Title: Elmod2, ELMO domain-containing protein 2 in Mus musculus

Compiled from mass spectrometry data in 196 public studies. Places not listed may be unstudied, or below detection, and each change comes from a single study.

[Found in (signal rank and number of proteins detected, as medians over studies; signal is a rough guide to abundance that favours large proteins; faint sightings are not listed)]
- germinal vesicle oocytes  #350 of 3800 (2 studies)
- mini-oocytes  #580 of 6000 (1 study)
- MII oocytes  #540 of 3800 (4 studies, 290 to 1300)
- metaphase II oocytes  #460 of 1600 (1 study)
- oocytes  #610 of 2800 (6 studies, 470 to 1700)
- late 1-cell embryo  #900 of 5200 (2 studies, 420 to 1400)
- 4-cell embryo  #730 of 3300 (2 studies, 580 to 870)
- full-grown oocytes  #760 of 3200 (2 studies, 620 to 890)
- 8-cell embryo  #840 of 3400 (2 studies, 750 to 920)
- 1-cell embryo  #670 of 2000 (2 studies, 380 to 960)
- late 2-cell embryo  #1300 of 5200 (2 studies, 580 to 1900)
- gonadal white adipocytes  #1600 of 7600 (1 study)
- retina  #1200 of 4400 (13 studies, middle half 860 to 1300)
- subcutaneous adipose tissue  #1800 of 8700 (1 study)
- neural retina  #1700 of 6200 (2 studies, 1100 to 2200)
- 2-cell embryo  #920 of 1800 (2 studies, 520 to 1300)
- morula  #1100 of 2400 (4 studies, 810 to 1900)
- skeletal muscle  #1900 of 6600 (2 studies, 1900 to 2000)
- visceral adipose tissue  #2300 of 8700 (1 study)
- pancreas  #2100 of 7400 (2 studies, 1300 to 2900)
- B16 cells  #2000 of 5600 (1 study)
- C2C12 myotubes  #1700 of 3600 (3 studies, 1500 to 1800)
- colon epithelial cells  #2400 of 6800 (3 studies, 2100 to 3000)
- kidney tubules  #2400 of 6100 (2 studies, 2000 to 2800)
- reticulocytes  #1600 of 2700 (1 study)
- gastric epithelial cells  #2100 of 4400 (1 study)
- oocytes and preimplantation embryos  #1600 of 2600 (1 study)
- alveolar type 2 cells  #2000 of 3700 (1 study)
- thoracic aorta  #3000 of 7900 (1 study)
- MIN6 cells  #3100 of 8300 (1 study)
- naive CD4+ T cells  #2200 of 3800 (1 study)
- cardiomyocytes  #2700 of 5800 (2 studies, 2200 to 3200)
- Paneth cells (Mus musculus with Salmonella enterica)  #2400 of 4600 (1 study)
- dorsal root ganglion  #3200 of 7900 (3 studies, 3100 to 5000)
- sperm  #2400 of 4200 (1 study)
- podocytes  #3200 of 7400 (1 study)
- microglia  #3100 of 7000 (5 studies, 1300 to 5200)
- Paneth cells  #2500 of 4600 (1 study)
- colon epithelium (Mus musculus with Citrobacter rodentium)  #3000 of 6300 (1 study)
- stomach  #3400 of 7700 (3 studies, 1900 to 5100)
- NSC-34 cells  #3100 of 6300 (1 study)
- primary neurons  #3800 of 9200 (1 study)
- T cells  #3200 of 6500 (2 studies, 2200 to 4300)
- embryonic fibroblasts  #3600 of 8200 (5 studies, 3500 to 5000)
- hepatocytes  #3400 of 7100 (2 studies, 2400 to 4500)
- left ventricle  #2900 of 5000 (2 studies, 2300 to 3400)
- cultured microglia  #3500 of 7000 (1 study)
- brown adipose tissue  #3200 of 6100 (3 studies, 2200 to 4100)
- heart  #3100 of 5400 (4 studies, 1700 to 4900)
- spinal cord macrophages  #3800 of 8400 (1 study)
- cerebellum  #3500 of 6900 (3 studies, 3300 to 4000)
- subcutaneous white adipose tissue  #3500 of 6900 (2 studies, 2200 to 4800)
- cortex  #3400 of 6700 (1 study)
- glomeruli  #4200 of 9700 (1 study)
- CD4+ T cells  #3600 of 7200 (2 studies, 3000 to 4200)
- pancreatic islets  #3900 of 8400 (3 studies, 3100 to 4000)
- forebrain  #3700 of 7600 (1 study)
- spleen  #4000 of 8600 (2 studies, 3300 to 4700)
- splenic red pulp macrophages  #3500 of 6400 (1 study)
- liver  #3500 of 6500 (27 studies, middle half 3200 to 4000)
- round spermatids  #3700 of 7000 (1 study)
- lung fibroblasts  #3700 of 7100 (1 study)
- embryonic stem cells  #3100 of 4800 (3 studies, 2800 to 5500)
- CD8+ T cells  #3900 of 7700 (2 studies, 3800 to 4100)
- thymus  #4100 of 7900 (2 studies, 3000 to 5200)
- thalamus  #4300 of 8800 (1 study)
- Neuro-2a cells  #3900 of 7200 (2 studies, 3200 to 4700)
- sciatic nerve  #3900 of 7100 (2 studies, 3300 to 4500)
- heart left ventricle  #3300 of 5100 (2 studies, 3200 to 3500)
- soleus muscle  #3400 of 5100 (2 studies, 3100 to 3600)
- adipose tissue  #3800 of 6500 (1 study)
- spinal cord stem cell cultures  #3300 of 4900 (1 study)
- glomerulus  #4100 of 7200 (2 studies, 3400 to 4700)
- kidney  #3900 of 6600 (8 studies, middle half 2700 to 4700)
- intestinal epithelial cells  #4200 of 7300 (1 study)
- brain  #4300 of 7600 (7 studies, 3600 to 5500)
- epididymal white adipose tissue  #4100 of 6700 (2 studies, 4000 to 4100)
- hippocampus  #4300 of 7600 (2 studies, 3400 to 5300)
- C2C12 cells  #3900 of 6100 (2 studies, 2900 to 4800)
- spermatocytes  #4200 of 7000 (1 study)
- MEF cells  #3600 of 5100 (1 study)
- hepatoma cells  #4700 of 8600 (1 study)
- pancreatic epithelial cells  #3700 of 5400 (1 study)
- colon  #4700 of 8800 (3 studies, 2000 to 5600)
- N9 microglia  #4000 of 6300 (1 study)
- bone marrow-derived macrophages  #4300 of 7000 (4 studies, 3200 to 5000)
- hematopoietic progenitor cells  #4100 of 6600 (1 study)
- cortical astrocytes  #4100 of 6500 (1 study)
- lung  #4400 of 7400 (2 studies, 3500 to 5300)
- hypothalamus  #4000 of 6200 (2 studies, 3800 to 4300)
- cortical neurons  #4300 of 6900 (3 studies, 3600 to 5100)
- brain endothelial cells  #4100 of 6400 (2 studies, 3600 to 4700)
- B16-F10 cells  #4400 of 7400 (1 study)
- ovary  #4600 of 7900 (1 study)
- gonadal adipose tissue  #4100 of 6400 (1 study)
- somites  #4600 of 7800 (1 study)
- peritoneal macrophages  #4400 of 6800 (1 study)
- embryo head  #4700 of 7400 (1 study)
- striatum  #5100 of 8300 (2 studies, 4900 to 5200)
- posterior presomitic mesoderm  #5000 of 7800 (1 study)
- BV-2 cells  #5200 of 8100 (1 study)
- cerebral cortex  #5000 of 7600 (2 studies, 4400 to 5600)
- large intestine  #4900 of 7300 (1 study)
- spermatogonia  #4900 of 7300 (1 study)
- anterior presomitic mesoderm  #5100 of 7500 (1 study)
- Hepa 1-6 cells  #5200 of 7800 (1 study)
- testis  #5600 of 8400 (3 studies, 4600 to 5900)
- kidney glomerulus  #5800 of 8800 (1 study)
- fibroblasts  #5500 of 7900 (1 study)
- IMG microglial cells  #5700 of 8300 (1 study)

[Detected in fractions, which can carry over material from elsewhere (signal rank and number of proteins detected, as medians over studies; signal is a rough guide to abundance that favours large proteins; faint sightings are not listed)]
- retina, membranes  #690 of 4200 (1 study)
- retina photoreceptor segments, photoreceptor segments  #740 of 3000 (1 study)
- brown adipocytes, mitochondria  #960 of 3200 (1 study)

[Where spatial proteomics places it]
- endoplasmic reticulum and golgi apparatus  E14TG2a cells

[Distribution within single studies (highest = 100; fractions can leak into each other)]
- MII oocytes 100, late 1-cell embryo 66, late 2-cell embryo 49, 4-cell embryo 46, down to blastocyst 17
- microglia 100, cultured microglia 90, BV-2 cells 34
- fractions of 4T1 cells: blebbisomes 100, 2800 g pellet 73, large extracellular vesicles 31, motile vesicles 25, down to small extracellular vesicles 7

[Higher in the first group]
- obese vs lean mice, ultracentrifugation-isolated AdEVs — adipocyte-derived extracellular vesicles from epididymal white adipose tissue of male C57BL/6J mice, isolated by ultracentrifugation — 2.1× (n=4)
- obese vs lean mice, SEC-isolated AdEVs — adipocyte-derived extracellular vesicles from epididymal white adipose tissue of male C57BL/6J mice, isolated by size-exclusion chromatography — 2.1× (n=4)
- Igf2 GGCT motif deletion vs wild type — C2C12 mouse myoblast cell lysates — 2.9×
- Ndufs4 knockout vs non-targeting control — allograft tumors of mouse melanoma cells grown in C57BL/6 mice — 2.1× (n=4)
- tirapazamine-resistant subline (kept in 5 µM tirapazamine) vs parental line — mouse MH22a hepatoma cells — 1.5× (n=3)
- postnatal day 5 vs day 2 — oocytes isolated from mouse ovaries — 3.7× (n=6)
- postnatal day 15 vs day 10 — oocytes isolated from mouse ovaries — 1.6× (n=6)
- beta-cell Vps41 knockout vs floxed control — pancreatic islets of female mice — 1.8× (n=3)
- zygotene vs leptotene spermatocytes — sorted male germ cells from mouse testis — 1.5× (n=3)

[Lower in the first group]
- 8-cell embryo vs 4-cell embryo — mouse oocytes and preimplantation embryos — 1.5× (n=3)
- blastocyst vs full-grown oocyte — blastocysts from C57BL/6J female x PWK/PhJ male mice, cultured in vitro from 8-cell embryos vs full-grown oocytes of C57BL/6J female mice — 19× (n=2)
- Mtch2 siRNA knockdown vs control siRNA — mitochondria isolated from immortalized mouse brown adipocytes differentiated in culture — 2× (n=4)
- CD3/CD28 stimulation for 48 h vs not stimulated, Foxk1 knockout — CD8+ T cells from wild-type mice — 2.3× (n=4)
- serum/LIF steady state vs 2iL ground state — mouse E14Tg2a embryonic stem cells — 1.5× (n=3)
- 2iL to serum/LIF for 3 days vs 2iL — mouse E14Tg2a embryonic stem cells — 2.1× (n=3)
- epiblast-like cells (48 h differentiation) vs naive embryonic stem cells, both wild type — epiblast-like cells differentiated for 48 h from mouse J1 embryonic stem cells vs naive mouse J1 embryonic stem cells cultured in 2i/LIF — 2.1× (n=3)
- medium from Atg7 knockout adipocytes vs medium from wild type adipocytes, both on high-fat diet — medium conditioned for 24 h by gonadal white adipose tissue adipocytes from high-fat-diet-fed mice — 2.2× (n=4)
- Rho P23H/WT retinitis pigmentosa model vs wild type — retinas of adult C57BL/6J mice — 1.6× (n=8)
- 14-week-old vs 4-week-old females — sciatic nerve of C57BL/6J mice — 1.7× (n=3)

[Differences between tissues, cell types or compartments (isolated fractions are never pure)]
- outer nuclear layer vs photoreceptor segments, in control mice — Mus musculus — 3× lower (n=6)